## I79_021290 – Septin, Cricetulus griseus

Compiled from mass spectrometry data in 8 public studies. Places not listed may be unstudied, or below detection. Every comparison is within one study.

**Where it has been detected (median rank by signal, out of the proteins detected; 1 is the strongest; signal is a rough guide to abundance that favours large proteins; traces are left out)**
- CHO-K1 cells	no. 240 of 3000 (5 studies, 170 to 500)
- CHO-K1GS cells	no. 840 of 4700 (1 study)
- CHO cells	no. 810 of 1200 (1 study)

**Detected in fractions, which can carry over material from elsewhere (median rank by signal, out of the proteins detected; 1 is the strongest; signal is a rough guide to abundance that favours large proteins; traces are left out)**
- CHO cells, culture medium	no. 120 of 1400 (1 study)
- CHO cells, subcellular fractions pooled	no. 300 of 4600 (1 study)

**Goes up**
- concentrated feed (hyperosmolality) vs control medium addition, day 6, in CHO DP-12 cells in fed-batch suspension culture, day 6: 4x (n=4)
- concentrated feed (hyperosmolality) vs control medium addition, day 8, in CHO DP-12 cells in fed-batch suspension culture, day 8: 2.5x (n=4)

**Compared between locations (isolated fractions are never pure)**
- small extracellular vesicles vs microvesicles, logarithmic phase, in Cricetulus griseus CHO-K1 cells: 5.8x lower (n=2)